== Conditioned Plasmax medium of human 786-M1A metastatic renal carcinoma cells versus HK2 kidney epithelial cells ==

786-M1A is a metastatic derivative of the VHL-deficient clear cell renal carcinoma line 786-O, and HK2 is an immortalised human proximal tubule epithelial line used as a non-cancer kidney reference. Both were grown for 24 hours in Plasmax, a medium formulated to mimic human plasma nutrient levels, with 2.5% fetal bovine serum. The spent medium was analysed by HILIC LC-MS, so levels combine the starting medium with cellular uptake and release.

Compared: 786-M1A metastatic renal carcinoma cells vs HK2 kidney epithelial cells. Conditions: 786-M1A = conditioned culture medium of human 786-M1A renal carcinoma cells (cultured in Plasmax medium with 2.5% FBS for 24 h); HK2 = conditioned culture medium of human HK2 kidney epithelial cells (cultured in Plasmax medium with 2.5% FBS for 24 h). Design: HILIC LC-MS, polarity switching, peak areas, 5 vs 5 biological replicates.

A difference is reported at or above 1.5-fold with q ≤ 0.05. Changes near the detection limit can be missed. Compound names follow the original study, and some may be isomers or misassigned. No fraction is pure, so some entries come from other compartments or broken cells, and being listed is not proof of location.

Of 61 compounds tested, 1 was higher and 4 lower in “786-M1A” than in “HK2”.

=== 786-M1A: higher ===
Orotic acid: 2.4-fold, 5/5 agree, q=6e-09.

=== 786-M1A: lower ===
N-Acetylaspartic acid: 23-fold, 5/5 agree, q=3e-11; Phosphocholine: 3.5-fold, 5/5 agree, q=4e-07; N-Acetylglutamic acid: 2-fold, 5/5 agree, q=1e-07; 4-Hydroxyphenylpyruvic acid: 1.9-fold, 5/5 agree, q=1e-06.

N-acetylaspartate is far lower in the 786-M1A medium than in HK2 medium, and phosphocholine and N-acetylglutamate are also lower, whereas orotate, a pyrimidine synthesis intermediate, is higher. Whether each difference reflects uptake or release cannot be told from the two conditioned media alone.